Title: Mus musculus Neuronal tyrosine-phosphorylated phosphoinositide-3-kinase adapter 2 (Nyap2) [Q8BM65]

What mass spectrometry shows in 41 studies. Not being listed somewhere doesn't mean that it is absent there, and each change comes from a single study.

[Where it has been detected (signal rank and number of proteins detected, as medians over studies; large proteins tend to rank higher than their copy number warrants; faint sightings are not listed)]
prefrontal cortex [rank 2900 of 6200 (3 studies, 2700 to 3200)]
nucleus accumbens [rank 2800 of 5400 (1 study)]
striatum [rank 3500 of 7700 (2 studies, 3200 to 3700)]
olfactory bulb [rank 2900 of 5200 (2 studies, 2300 to 3500)]
primary neurons [rank 4000 of 9200 (1 study)]
cerebral cortex [rank 3400 of 6600 (7 studies, 2400 to 4900)]
cortical neurons [rank 4200 of 8600 (1 study)]
brain [rank 3900 of 7400 (11 studies, middle half 3300 to 4800)]
hippocampus [rank 4200 of 7000 (6 studies, 2200 to 5500)]
hippocampal neurons [rank 5600 of 8000 (1 study)]
thalamus [rank 5900 of 8800 (1 study)]

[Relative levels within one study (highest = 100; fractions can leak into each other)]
brain 100, liver 29, kidney 25
frontal cortex 100, hippocampus 67, olfactory bulb 67, septum 54, down to cerebellum 26

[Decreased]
lysolecithin lesion at 7 dpi vs no injection [corpus callosum of mice]: 1.5x (n=4)
NMDA-induced chemical LTD vs untreated [primary cortical neurons cultured from E16.5 C57BL/6 mouse embryos]: 1.4x (n=4)

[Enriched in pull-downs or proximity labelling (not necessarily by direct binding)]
SNCA BioID pull-down vs luciferase BioID control [BioID streptavidin pull-downs from cultured mouse cortical neurons]: 2.1x (n=3)
PSD95 intrabody-TurboID vs control TurboID, wild-type mice, 1 month [biotinylated proteins captured from hippocampal CA1 pyramidal neurons of mice]: 2.9x (n=4)
PSD95 intrabody-TurboID vs control TurboID, AppNL-G-F mice, 1 month [biotinylated proteins captured from hippocampal CA1 pyramidal neurons of mice]: 2.7x (n=4)
PSD95 intrabody-TurboID vs control TurboID, wild-type mice, 6 months [biotinylated proteins captured from hippocampal CA1 pyramidal neurons of mice]: 2.9x (n=4)
PSD95 intrabody-TurboID vs control TurboID, AppNL-G-F mice, 6 months [biotinylated proteins captured from hippocampal CA1 pyramidal neurons of mice]: 3x (n=4); this study has 2 more such comparisons
PSD-targeted TurboID vs no TurboID [streptavidin pull-downs from somatosensory cortex of Tlx3-Cre mice (layer 5 IT neurons)]: quantified only in Tlx3 PSD (n=2)
PSD-targeted TurboID vs no TurboID [streptavidin pull-downs from somatosensory cortex of Sim1-Cre mice (layer 5 PT neurons)]: quantified only in Sim1 PSD (n=2)
Anxa1-Cre APEX2 pull-down vs Cre-negative control, Lrrk2 G2019S vehicle [streptavidin pull-downs of APEX2-biotinylated proteins from the striatum of adult mice with Anxa1-Cre-targeted dopamine axons]: 6.6x (n=3)

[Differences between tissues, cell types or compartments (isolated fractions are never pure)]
cerebellum vs frontal cortex [Mus musculus]: 3.9x lower (n=8)
cranial vs spinal motor neurons, both untreated at 0 h [Mus musculus]: 2.5x lower (n=2)
kidney vs brain [Mus musculus]: 4.1x lower (n=2)
liver vs brain [Mus musculus]: 3.5x lower (n=2)

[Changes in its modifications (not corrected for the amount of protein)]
S454 phosphorylation (Q8BM65): high KCl (56 mM, 5 min) vs low KCl (5.6 mM, 5 min) [cultured hippocampal neurons from mouse embryos (DIV21)]: 2.2x lower (n=4)
T535 phosphorylation (Q8BM65): P301S (PS19) tauopathy model vs wild type [brain (anterior left hemisphere) of mice]: 2.6x higher (n=4)